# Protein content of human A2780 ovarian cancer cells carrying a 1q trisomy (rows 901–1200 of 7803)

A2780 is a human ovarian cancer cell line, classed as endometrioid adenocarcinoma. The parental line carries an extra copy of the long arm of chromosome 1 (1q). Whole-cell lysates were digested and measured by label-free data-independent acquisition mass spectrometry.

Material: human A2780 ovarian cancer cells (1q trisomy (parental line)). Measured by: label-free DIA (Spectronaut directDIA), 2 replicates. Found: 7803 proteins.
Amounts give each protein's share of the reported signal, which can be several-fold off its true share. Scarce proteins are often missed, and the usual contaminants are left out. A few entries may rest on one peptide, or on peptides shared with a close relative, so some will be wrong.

901. PRPS2 – Ribose-phosphate pyrophosphokinase 2 [P11908]  0.022%
902. TLN1 – Talin-1 [Q9Y490]  0.022%
903. LSM6 – U6 snRNA-associated Sm-like protein LSm6 [P62312]  0.022%
904. DTYMK – Thymidylate kinase [P23919]  0.022%
905. PNN – Pinin [Q9H307]  0.022%
906. CMPK1 – UMP-CMP kinase [P30085]  0.022%
907. ARPC2 – Actin-related protein 2/3 complex subunit 2 [O15144]  0.022%
908. ZC3H15 – Zinc finger CCCH domain-containing protein 15 [Q8WU90]  0.022%
909. PTPA – Serine/threonine-protein phosphatase 2A activator [Q15257]  0.022%
910. CAPZB – F-actin-capping protein subunit beta [P47756]  0.022%
911. LRRK1 – Leucine-rich repeat serine/threonine-protein kinase 1 [Q38SD2]  0.022%
912. UCHL5 – Ubiquitin carboxyl-terminal hydrolase isozyme L5 [Q9Y5K5]  0.022%
913. PPID – Peptidyl-prolyl cis-trans isomerase D [Q08752]  0.022%
914. TFAM – Transcription factor A, mitochondrial [Q00059]  0.022%
915. SNW1 – SNW domain-containing protein 1 [Q13573]  0.022%
916. PSMD7 – 26S proteasome non-ATPase regulatory subunit 7 [P51665]  0.022%
917. USO1 – General vesicular transport factor p115 [O60763]  0.022%
918. NUP133 – Nuclear pore complex protein Nup133 [Q8WUM0]  0.022%
919. AIFM1 – Apoptosis-inducing factor 1, mitochondrial [O95831]  0.022%
920. RBM12 – RNA-binding protein 12 [Q9NTZ6]  0.022%
921. RCN2 – Reticulocalbin-2 [Q14257]  0.022%
922. AIMP2 – Aminoacyl tRNA synthase complex-interacting multifunctional protein 2 [Q13155]  0.022%
923. MRE11 – Double-strand break repair protein MRE11 [P49959]  0.022%
924. SERPINB6 – Serpin B6 [P35237]  0.022%
925. AP2M1 – AP-2 complex subunit mu [Q96CW1]  0.022%
926. GET3 – ATPase GET3 [O43681]  0.022%
927. SUCLG1 – Succinate--CoA ligase [ADP/GDP-forming] subunit alpha, mitochondrial [P53597]  0.022%
928. RTRAF – RNA transcription, translation and transport factor protein [Q9Y224]  0.022%
929. COX7C – Cytochrome c oxidase subunit 7C, mitochondrial [P15954]  0.021%
930. CSTF2 – Cleavage stimulation factor subunit 2 [P33240]  0.021%
931. COPS3 – COP9 signalosome complex subunit 3 [Q9UNS2]  0.021%
932. CBX1 – Chromobox protein homolog 1 [P83916]  0.021%
933. COTL1 – Coactosin-like protein [Q14019]  0.021%
934. CDC123 – Translation initiation factor eIF2 assembly protein [O75794]  0.021%
935. FUBP3 – Far upstream element-binding protein 3 [Q96I24]  0.021%
936. PFAS – Phosphoribosylformylglycinamidine synthase [O15067]  0.021%
937. ALDH3A2 – Aldehyde dehydrogenase family 3 member A2 [P51648]  0.021%
938. MYG1 – MYG1 exonuclease [Q9HB07]  0.021%
939. C11orf98 – Uncharacterized protein C11orf98 [E9PRG8]  0.021%
940. PFKL – ATP-dependent 6-phosphofructokinase, liver type [P17858]  0.021%
941. ATP6V0D1 – V-type proton ATPase subunit d 1 [P61421]  0.021%
942. FKBP1A – Peptidyl-prolyl cis-trans isomerase FKBP1A [P62942]  0.021%
943. MPDU1 – Mannose-P-dolichol utilization defect 1 protein [O75352]  0.021%
944. RFC4 – Replication factor C subunit 4 [P35249]  0.021%
945. APMAP – Adipocyte plasma membrane-associated protein [Q9HDC9]  0.021%
946. EEF1E1 – Eukaryotic translation elongation factor 1 epsilon-1 [O43324]  0.021%
947. CPSF6 – Cleavage and polyadenylation specificity factor subunit 6 [Q16630]  0.021%
948. RAB5A – Ras-related protein Rab-5A [P20339]  0.021%
949. SLC2A1 – Solute carrier family 2, facilitated glucose transporter member 1 [P11166]  0.021%
950. CBX5 – Chromobox protein homolog 5 [P45973]  0.021%
951. RRS1 – Ribosome biogenesis regulatory protein homolog [Q15050]  0.021%
952. DNAJB1 – DnaJ homolog subfamily B member 1 [P25685]  0.021%
953. FN3K – Fructosamine-3-kinase [Q9H479]  0.021%
954. TYMS – Thymidylate synthase [P04818]  0.021%
955. LUC7L2 – Putative RNA-binding protein Luc7-like 2 [Q9Y383]  0.021%
956. AIMP1 – Aminoacyl tRNA synthase complex-interacting multifunctional protein 1 [Q12904]  0.021%
957. LAMP2 – Lysosome-associated membrane glycoprotein 2 [P13473]  0.021%
958. DSTN – Destrin [P60981]  0.021%
959. RPL37A – Large ribosomal subunit protein eL43 [P61513]  0.021%
960. PTMS – Parathymosin [P20962]  0.021%
961. RRM1 – Ribonucleoside-diphosphate reductase large subunit [P23921]  0.021%
962. EIF3J – Eukaryotic translation initiation factor 3 subunit J [O75822]  0.021%
963. G6PD – Glucose-6-phosphate 1-dehydrogenase [P11413]  0.021%
964. UBAP2L – Ubiquitin-associated protein 2-like [Q14157]  0.021%
965. ATP6V1A – V-type proton ATPase catalytic subunit A [P38606]  0.021%
966. TRMT112 – Multifunctional methyltransferase subunit TRM112-like protein [Q9UI30]  0.021%
967. RNPS1 – RNA-binding protein with serine-rich domain 1 [Q15287]  0.021%
968. MAP1LC3B2/MAP1LC3B – Microtubule-associated protein 1 light chain 3 beta 2 [A6NCE7]  0.021%
969. DYNLRB1 – Dynein light chain roadblock-type 1 [Q9NP97]  0.021%
970. PSMD1 – 26S proteasome non-ATPase regulatory subunit 1 [Q99460]  0.021%
971. DAP3 – Small ribosomal subunit protein mS29 [P51398]  0.021%
972. XRN2 – 5'-3' exoribonuclease 2 [Q9H0D6]  0.021%
973. LTA4H – Leukotriene A-4 hydrolase [P09960]  0.021%
974. GRPEL1 – GrpE protein homolog 1, mitochondrial [Q9HAV7]  0.021%
975. SDHB – Succinate dehydrogenase [ubiquinone] iron-sulfur subunit, mitochondrial [P21912]  0.021%
976. IMPA1 – Inositol monophosphatase 1 [P29218]  0.021%
977. MRTO4 – mRNA turnover protein 4 homolog [Q9UKD2]  0.021%
978. NUTF2 – Nuclear transport factor 2 [P61970]  0.021%
979. MRPL45 – Large ribosomal subunit protein mL45 [Q9BRJ2]  0.02%
980. SGTA – Small glutamine-rich tetratricopeptide repeat-containing protein alpha [O43765]  0.02%
981. PSME1 – Proteasome activator complex subunit 1 [Q06323]  0.02%
982. PPP1CB – Serine/threonine-protein phosphatase PP1-beta catalytic subunit [P62140]  0.02%
983. CCAR1 – Cell division cycle and apoptosis regulator protein 1 [Q8IX12]  0.02%
984. ACAA2 – 3-ketoacyl-CoA thiolase, mitochondrial [P42765]  0.02%
985. LSM8 – U6 snRNA-associated Sm-like protein LSm8 [O95777]  0.02%
986. MESD – LRP chaperone MESD [Q14696]  0.02%
987. LIN7C – Protein lin-7 homolog C [Q9NUP9]  0.02%
988. HAT1 – Histone acetyltransferase type B catalytic subunit [O14929]  0.02%
989. PDAP1 – 28 kDa heat- and acid-stable phosphoprotein [Q13442]  0.02%
990. TIMM44 – Mitochondrial import inner membrane translocase subunit TIM44 [O43615]  0.02%
991. SEPTIN7 – Septin-7 [Q16181]  0.02%
992. DNAJC7 – DnaJ homolog subfamily C member 7 [Q99615]  0.02%
993. DAG1 – Dystroglycan 1 [Q14118]  0.02%
994. HADH – Hydroxyacyl-coenzyme A dehydrogenase, mitochondrial [Q16836]  0.02%
995. KIF5B – Kinesin-1 heavy chain [P33176]  0.02%
996. MTDH – Protein LYRIC [Q86UE4]  0.02%
997. XRN1 – 5'-3' exoribonuclease 1 [Q8IZH2]  0.02%
998. EXOSC6 – Exosome complex component MTR3 [Q5RKV6]  0.02%
999. IQGAP1 – Ras GTPase-activating-like protein IQGAP1 [P46940]  0.02%
1000. IDH3A – Isocitrate dehydrogenase [NAD] subunit alpha, mitochondrial [P50213]  0.02%
1001. ENO3 – Beta-enolase [P13929]  0.02%
1002. LSM5 – U6 snRNA-associated Sm-like protein LSm5 [Q9Y4Y9]  0.02%
1003. UPF1 – Regulator of nonsense transcripts 1 [Q92900]  0.02%
1004. HSP90AA4P – Putative heat shock protein HSP 90-alpha A4 [Q58FG1]  0.02%
1005. ITGAV – Integrin alpha-V [P06756]  0.02%
1006. PMPCA – Mitochondrial-processing peptidase subunit alpha [Q10713]  0.02%
1007. WDR18 – WD repeat-containing protein 18 [Q9BV38]  0.02%
1008. TCOF1 – Treacle protein [Q13428]  0.02%
1009. TOR1AIP1 – Torsin-1A-interacting protein 1 [Q5JTV8]  0.02%
1010. TOR4A – Torsin-4A [Q9NXH8]  0.02%
1011. LRRC47 – Leucine-rich repeat-containing protein 47 [Q8N1G4]  0.02%
1012. TOMM6 – Mitochondrial import receptor subunit TOM6 homolog [Q96B49]  0.02%
1013. ANXA6 – Annexin A6 [P08133]  0.02%
1014. RCN1 – Reticulocalbin-1 [Q15293]  0.02%
1015. THOC2 – THO complex subunit 2 [Q8NI27]  0.02%
1016. PMVK – Phosphomevalonate kinase [Q15126]  0.02%
1017. TPP2 – Tripeptidyl-peptidase 2 [P29144]  0.02%
1018. SRPK1 – SRSF protein kinase 1 [Q96SB4]  0.02%
1019. HSPA4L – Heat shock 70 kDa protein 4L [O95757]  0.02%
1020. ADAR – Double-stranded RNA-specific adenosine deaminase [P55265]  0.02%
1021. EIF1AY – Eukaryotic translation initiation factor 1A, Y-chromosomal [O14602]  0.02%
1022. ECI1 – Enoyl-CoA delta isomerase 1, mitochondrial [P42126]  0.02%
1023. OXSR1 – Serine/threonine-protein kinase OSR1 [O95747]  0.02%
1024. SMC2 – Structural maintenance of chromosomes protein 2 [O95347]  0.02%
1025. RFC2 – Replication factor C subunit 2 [P35250]  0.019%
1026. CNN3 – Calponin-3 [Q15417]  0.019%
1027. NDUFS2 – NADH dehydrogenase [ubiquinone] iron-sulfur protein 2, mitochondrial [O75306]  0.019%
1028. PRPSAP2 – Phosphoribosyl pyrophosphate synthase-associated protein 2 [O60256]  0.019%
1029. ADSL – Adenylosuccinate lyase [P30566]  0.019%
1030. DYNLL1 – Dynein light chain 1, cytoplasmic [P63167]  0.019%
1031. MANF – Mesencephalic astrocyte-derived neurotrophic factor [P55145]  0.019%
1032. CKB – Creatine kinase B-type [P12277]  0.019%
1033. GNS – N-acetylglucosamine-6-sulfatase [P15586]  0.019%
1034. PRDM2 – PR domain zinc finger protein 2 [Q13029]  0.019%
1035. SMC1A – Structural maintenance of chromosomes protein 1A [Q14683]  0.019%
1036. MRPS23 – Small ribosomal subunit protein mS23 [Q9Y3D9]  0.019%
1037. MAP2K1 – Dual specificity mitogen-activated protein kinase kinase 1 [Q02750]  0.019%
1038. RTCB – RNA-splicing ligase RtcB homolog [Q9Y3I0]  0.019%
1039. UGP2 – UTP--glucose-1-phosphate uridylyltransferase [Q16851]  0.019%
1040. PGP – Glycerol-3-phosphate phosphatase [A6NDG6]  0.019%
1041. PRPF40A – Pre-mRNA-processing factor 40 homolog A [O75400]  0.019%
1042. SUMO2 – Small ubiquitin-related modifier 2 [P61956]  0.019%
1043. DBNL – Drebrin-like protein [Q9UJU6]  0.019%
1044. IDE – Insulin-degrading enzyme [P14735]  0.019%
1045. ABCF1 – ATP-binding cassette sub-family F member 1 [Q8NE71]  0.019%
1046. P3H1 – Prolyl 3-hydroxylase 1 [Q32P28]  0.019%
1047. POLR2K – DNA-directed RNA polymerases I, II, and III subunit RPABC4 [P53803]  0.019%
1048. EBNA1BP2 – Probable rRNA-processing protein EBP2 [Q99848]  0.019%
1049. POLE – DNA polymerase epsilon catalytic subunit A [Q07864]  0.019%
1050. RBM25 – RNA-binding protein 25 [P49756]  0.019%
1051. TRAPPC3 – Trafficking protein particle complex subunit 3 [O43617]  0.019%
1052. CETN3 – Centrin-3 [O15182]  0.019%
1053. NAPA – Alpha-soluble NSF attachment protein [P54920]  0.019%
1054. CAPN1 – Calpain-1 catalytic subunit [P07384]  0.019%
1055. ELOC – Elongin-C [Q15369]  0.019%
1056. AP1M1 – AP-1 complex subunit mu-1 [Q9BXS5]  0.019%
1057. TCF23 – Transcription factor 23 [Q7RTU1]  0.019%
1058. DDX46 – Probable ATP-dependent RNA helicase DDX46 [Q7L014]  0.019%
1059. EIF2A – Eukaryotic translation initiation factor 2A [Q9BY44]  0.019%
1060. NUP85 – Nuclear pore complex protein Nup85 [Q9BW27]  0.019%
1061. ADGRL2 – Adhesion G protein-coupled receptor L2 [O95490]  0.019%
1062. TUBB1 – Tubulin beta-1 chain [Q9H4B7]  0.019%
1063. SNX3 – Sorting nexin-3 [O60493]  0.019%
1064. PAFAH1B1 – Platelet-activating factor acetylhydrolase IB subunit beta [P43034]  0.019%
1065. PES1 – Pescadillo homolog [O00541]  0.019%
1066. ARPC1B – Actin-related protein 2/3 complex subunit 1B [O15143]  0.019%
1067. TSN – Translin [Q15631]  0.019%
1068. CIRBP – Cold-inducible RNA-binding protein [Q14011]  0.019%
1069. RPA3 – Replication protein A 14 kDa subunit [P35244]  0.019%
1070. UGDH – UDP-glucose 6-dehydrogenase [O60701]  0.019%
1071. H1-1 – Histone H1.1 [Q02539]  0.019%
1072. LSM4 – U6 snRNA-associated Sm-like protein LSm4 [Q9Y4Z0]  0.019%
1073. NDUFB6 – NADH dehydrogenase [ubiquinone] 1 beta subcomplex subunit 6 [O95139]  0.019%
1074. SORD – Sorbitol dehydrogenase [Q00796]  0.019%
1075. RAB6B – Ras-related protein Rab-6B [Q9NRW1]  0.019%
1076. PREP – Prolyl endopeptidase [P48147]  0.019%
1077. CSNK2B – Casein kinase II subunit beta [P67870]  0.019%
1078. DDX19A – ATP-dependent RNA helicase DDX19A [Q9NUU7]  0.019%
1079. ZNF444 – Zinc finger protein 444 [Q8N0Y2]  0.018%
1080. LUC7L3 – Luc7-like protein 3 [O95232]  0.018%
1081. ACIN1 – Apoptotic chromatin condensation inducer in the nucleus [Q9UKV3]  0.018%
1082. SMARCA1 – SWI/SNF-related matrix-associated actin-dependent regulator of chromatin subfamily A member 1 [P28370]  0.018%
1083. EIF2AK2 – Interferon-induced, double-stranded RNA-activated protein kinase [P19525]  0.018%
1084. LBR – Delta(14)-sterol reductase LBR [Q14739]  0.018%
1085. GTPBP4 – GTP-binding protein 4 [Q9BZE4]  0.018%
1086. CFL2 – Cofilin-2 [Q9Y281]  0.018%
1087. OSM – Oncostatin-M [P13725]  0.018%
1088. PPA2 – Inorganic pyrophosphatase 2, mitochondrial [Q9H2U2]  0.018%
1089. PLOD1 – Procollagen-lysine,2-oxoglutarate 5-dioxygenase 1 [Q02809]  0.018%
1090. KNTC1 – Kinetochore-associated protein 1 [P50748]  0.018%
1091. BOP1 – Ribosome biogenesis protein BOP1 [Q14137]  0.018%
1092. TMEM167A – Protein kish-A [Q8TBQ9]  0.018%
1093. EIF3M – Eukaryotic translation initiation factor 3 subunit M [Q7L2H7]  0.018%
1094. RRP12 – RRP12-like protein [Q5JTH9]  0.018%
1095. NMT1 – Glycylpeptide N-tetradecanoyltransferase 1 [P30419]  0.018%
1096. UTP14A – U3 small nucleolar RNA-associated protein 14 homolog A [Q9BVJ6]  0.018%
1097. SEC61A2 – Protein transport protein Sec61 subunit alpha isoform 2 [Q9H9S3]  0.018%
1098. DNM2 – Dynamin-2 [P50570]  0.018%
1099. BTF3 – Transcription factor BTF3 [P20290]  0.018%
1100. RAB43 – Ras-related protein Rab-43 [Q86YS6]  0.018%
1101. UQCRC2 – Cytochrome b-c1 complex subunit 2, mitochondrial [P22695]  0.018%
1102. RECQL – ATP-dependent DNA helicase Q1 [P46063]  0.018%
1103. GALNT2 – Polypeptide N-acetylgalactosaminyltransferase 2 [Q10471]  0.018%
1104. FAM162A – Protein FAM162A [Q96A26]  0.018%
1105. AP1G1 – AP-1 complex subunit gamma-1 [O43747]  0.018%
1106. UQCRQ – Cytochrome b-c1 complex subunit 8 [O14949]  0.018%
1107. EGFR – Epidermal growth factor receptor [P00533]  0.018%
1108. ENOPH1 – Enolase-phosphatase E1 [Q9UHY7]  0.018%
1109. SNRPD1 – Small nuclear ribonucleoprotein Sm D1 [P62314]  0.018%
1110. HCFC1 – Host cell factor 1 [P51610]  0.018%
1111. GSPT1 – Eukaryotic peptide chain release factor GTP-binding subunit ERF3A [P15170]  0.018%
1112. SLTM – SAFB-like transcription modulator [Q9NWH9]  0.018%
1113. TIMM13 – Mitochondrial import inner membrane translocase subunit Tim13 [Q9Y5L4]  0.018%
1114. SSR1 – Translocon-associated protein subunit alpha [P43307]  0.018%
1115. AKAP17A – A-kinase anchor protein 17A [Q02040]  0.018%
1116. BAG2 – BAG family molecular chaperone regulator 2 [O95816]  0.018%
1117. DDX18 – ATP-dependent RNA helicase DDX18 [Q9NVP1]  0.018%
1118. COX8A – Cytochrome c oxidase subunit 8A, mitochondrial [P10176]  0.018%
1119. DDX47 – Probable ATP-dependent RNA helicase DDX47 [Q9H0S4]  0.018%
1120. MCTS1 – Malignant T-cell-amplified sequence 1 [Q9ULC4]  0.018%
1121. BAG6 – Large proline-rich protein BAG6 [P46379]  0.018%
1122. NOMO2 – BOS complex subunit NOMO2 [Q5JPE7]  0.018%
1123. SBDS – Ribosome maturation protein SBDS [Q9Y3A5]  0.018%
1124. CLPTM1 – Putative lipid scramblase CLPTM1 [O96005]  0.018%
1125. MRPL17 – Large ribosomal subunit protein bL17m [Q9NRX2]  0.018%
1126. MOB1B/MOB1A – MOB kinase activator 1B [Q7L9L4]  0.018%
1127. CALD1 – Caldesmon [Q05682]  0.018%
1128. DNAJB11 – DnaJ homolog subfamily B member 11 [Q9UBS4]  0.018%
1129. GFPT1 – Glutamine--fructose-6-phosphate aminotransferase [isomerizing] 1 [Q06210]  0.018%
1130. ACSL3 – Fatty acid CoA ligase Acsl3 [O95573]  0.018%
1131. DHX30 – ATP-dependent RNA helicase DHX30 [Q7L2E3]  0.018%
1132. KPNA3 – Importin subunit alpha-4 [O00505]  0.018%
1133. GATAD2A – Transcriptional repressor p66-alpha [Q86YP4]  0.018%
1134. MRPL34 – Large ribosomal subunit protein bL34m [Q9BQ48]  0.018%
1135. PILRB – Paired immunoglobulin-like type 2 receptor beta [Q9UKJ0]  0.018%
1136. MRPL19 – Large ribosomal subunit protein bL19m [P49406]  0.018%
1137. BAX – Apoptosis regulator BAX [Q07812]  0.018%
1138. DDX49 – Probable ATP-dependent RNA helicase DDX49 [Q9Y6V7]  0.018%
1139. COPS4 – COP9 signalosome complex subunit 4 [Q9BT78]  0.018%
1140. SCAMP4 – Secretory carrier-associated membrane protein 4 [Q969E2]  0.017%
1141. SNRNP40 – U5 small nuclear ribonucleoprotein 40 kDa protein [Q96DI7]  0.017%
1142. NUP98 – Nuclear pore complex protein Nup98-Nup96 [P52948]  0.017%
1143. CNP – 2',3'-cyclic-nucleotide 3'-phosphodiesterase [P09543]  0.017%
1144. COPZ1 – Coatomer subunit zeta-1 [P61923]  0.017%
1145. GALK1 – Galactokinase [P51570]  0.017%
1146. SLC7A5 – Large neutral amino acids transporter small subunit 1 [Q01650]  0.017%
1147. FARSB – Phenylalanine--tRNA ligase beta subunit [Q9NSD9]  0.017%
1148. UBXN1 – UBX domain-containing protein 1 [Q04323]  0.017%
1149. SNX5 – Sorting nexin-5 [Q9Y5X3]  0.017%
1150. U2AF1 – Splicing factor U2AF 35 kDa subunit [Q01081]  0.017%
1151. SRSF10 – Serine/arginine-rich splicing factor 10 [O75494]  0.017%
1152. DNAJC8 – DnaJ homolog subfamily C member 8 [O75937]  0.017%
1153. BCAP31 – B-cell receptor-associated protein 31 [P51572]  0.017%
1154. GATD3 – Glutamine amidotransferase-like class 1 domain-containing protein 3, mitochondrial [P0DPI2]  0.017%
1155. TSPAN10 – Tetraspanin-10 [Q9H1Z9]  0.017%
1156. NDUFS8 – NADH dehydrogenase [ubiquinone] iron-sulfur protein 8, mitochondrial [O00217]  0.017%
1157. MACROH2A2 – Core histone macro-H2A.2 [Q9P0M6]  0.017%
1158. STRN3 – Striatin-3 [Q13033]  0.017%
1159. DDX23 – Probable ATP-dependent RNA helicase DDX23 [Q9BUQ8]  0.017%
1160. ZC3H13 – Zinc finger CCCH domain-containing protein 13 [Q5T200]  0.017%
1161. CDC5L – Cell division cycle 5-like protein [Q99459]  0.017%
1162. KPNA6 – Importin subunit alpha-7 [O60684]  0.017%
1163. ZNF207 – BUB3-interacting and GLEBS motif-containing protein ZNF207 [O43670]  0.017%
1164. NEDD4 – E3 ubiquitin-protein ligase NEDD4 [P46934]  0.017%
1165. APPBP2 – Amyloid protein-binding protein 2 [Q92624]  0.017%
1166. PFN2 – Profilin-2 [P35080]  0.017%
1167. ACTR2 – Actin-related protein 2 [P61160]  0.017%
1168. SMARCA5 – SWI/SNF-related matrix-associated actin-dependent regulator of chromatin subfamily A member 5 [O60264]  0.017%
1169. OSTC – Oligosaccharyltransferase complex subunit OSTC [Q9NRP0]  0.017%
1170. SF3A3 – Splicing factor 3A subunit 3 [Q12874]  0.017%
1171. RPL39/RPL39P5 – Large ribosomal subunit protein eL39 [P62891]  0.017%
1172. ALDH9A1 – 4-trimethylaminobutyraldehyde dehydrogenase [P49189]  0.017%
1173. ATP5MK – ATP synthase F(0) complex subunit k, mitochondrial [Q96IX5]  0.017%
1174. AMACR – Alpha-methylacyl-CoA racemase [Q9UHK6]  0.017%
1175. MRPL37 – Large ribosomal subunit protein mL37 [Q9BZE1]  0.017%
1176. TIMM50 – Mitochondrial import inner membrane translocase subunit TIM50 [Q3ZCQ8]  0.017%
1177. SLC25A22 – Mitochondrial glutamate carrier 1 [Q9H936]  0.017%
1178. HMGB3 – High mobility group protein B3 [O15347]  0.017%
1179. PBK – Lymphokine-activated killer T-cell-originated protein kinase [Q96KB5]  0.017%
1180. SLC25A24 – Mitochondrial adenyl nucleotide antiporter SLC25A24 [Q6NUK1]  0.017%
1181. CLTB – Clathrin light chain B [P09497]  0.017%
1182. EXOSC10 – Exosome complex component 10 [Q01780]  0.017%
1183. MRPL49 – Large ribosomal subunit protein mL49 [Q13405]  0.017%
1184. ATP5F1E/ATP5F1EP2 – ATP synthase F(1) complex subunit epsilon, mitochondrial [P56381]  0.017%
1185. RILPL1 – RILP-like protein 1 [Q5EBL4]  0.017%
1186. NME2P1 – Putative nucleoside diphosphate kinase [O60361]  0.017%
1187. CSNK2A1 – Casein kinase II subunit alpha [P68400]  0.017%
1188. MYL9 – Myosin regulatory light polypeptide 9 [P24844]  0.017%
1189. PFDN5 – Prefoldin subunit 5 [Q99471]  0.017%
1190. SEC31A – Protein transport protein Sec31A [O94979]  0.017%
1191. PCMT1 – Protein-L-isoaspartate(D-aspartate) O-methyltransferase [P22061]  0.017%
1192. GTF2I – General transcription factor II-I [P78347]  0.017%
1193. MTHFD2 – Bifunctional methylenetetrahydrofolate dehydrogenase/cyclohydrolase, mitochondrial [P13995]  0.017%
1194. MCPH1 – Microcephalin [Q8NEM0]  0.017%
1195. PPIF – Peptidyl-prolyl cis-trans isomerase F, mitochondrial [P30405]  0.017%
1196. FTSJ3 – pre-rRNA 2'-O-ribose RNA methyltransferase FTSJ3 [Q8IY81]  0.017%
1197. PDCD11 – Protein RRP5 homolog [Q14690]  0.017%
1198. NIT2 – Omega-amidase NIT2 [Q9NQR4]  0.017%
1199. PAFAH1B2 – Platelet-activating factor acetylhydrolase IB subunit alpha2 [P68402]  0.017%
1200. FKBP2 – Peptidyl-prolyl cis-trans isomerase FKBP2 [P26885]  0.017%